## SEPTIN9 (Septin 9), Sus scrofa

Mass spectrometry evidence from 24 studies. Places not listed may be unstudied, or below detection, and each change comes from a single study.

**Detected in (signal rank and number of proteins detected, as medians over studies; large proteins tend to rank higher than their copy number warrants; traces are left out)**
IPEC-J2 cells [rank 190 of 2000 (1 study)]
IPEC-J2 cells (Sus scrofa with Salmonella enterica) [rank 210 of 2100 (1 study)]
pancreatic ductal organoids [rank 440 of 8300 (1 study)]
caudate nucleus [rank 370 of 5100 (1 study)]
pituitary gland [rank 420 of 6400 (1 study)]
airway leukocytes [rank 270 of 2400 (1 study)]
cerebral cortex [rank 380 of 4600 (1 study)]
endometrium [rank 490 of 5100 (1 study)]
lung [rank 450 of 4200 (2 studies, 280 to 630)]
lung lower lobe [rank 450 of 3200 (1 study)]
lung [rank 580 of 4600 (1 study)]
lung upper lobe [rank 480 of 2900 (1 study)]
ileum [rank 690 of 3300 (1 study)]
small intestine submucosa [rank 440 of 1300 (1 study)]
jejunum (Sus scrofa domesticus with Porcine epidemic diarrhea virus) [rank 440 of 1300 (1 study)]
anterior pituitary cells [rank 1000 of 6400 (1 study)]
stomach fundus [rank 660 of 2400 (1 study)]
breast [rank 620 of 2200 (1 study)]
jejunum [rank 500 of 1300 (1 study)]
jejunum [rank 840 of 3500 (1 study)]
distal colon [rank 820 of 3200 (1 study)]
stomach pylorus [rank 800 of 3000 (1 study)]
duodenum [rank 950 of 3500 (1 study)]
cecum [rank 980 of 3500 (1 study)]
proximal colon [rank 1000 of 3500 (1 study)]
pancreas [rank 1400 of 6500 (2 studies)]
liver [rank 1100 of 3700 (2 studies, 910 to 1300)]
longissimus dorsi muscle [rank 1500 of 5100 (1 study)]
vocal fold [rank 950 of 1600 (1 study)]
kidney [rank 1700 of 3300 (1 study)]
heart left ventricle [rank 1800 of 3500 (1 study)]
heart [rank 1600 of 2400 (1 study)]

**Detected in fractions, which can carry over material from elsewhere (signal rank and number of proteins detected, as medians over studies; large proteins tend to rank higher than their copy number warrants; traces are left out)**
small intestine, decellularized extracellular matrix [rank 190 of 730 (1 study)]

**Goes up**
skeletal muscle (tibialis cranialis) of 3.5-month-old pigs; Duchenne muscular dystrophy model (DMD exon 52 deletion) vs wild type: 2.3x (n=3)

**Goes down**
longissimus dorsi muscle of large-body Lijiang pigs; 6 months vs 0 months old, large-body Lijiang pigs: 2.5x (n=3)
longissimus dorsi muscle of small-body Lijiang pigs; 6 months vs 0 months old, small-body Lijiang pigs: 1.9x (n=3)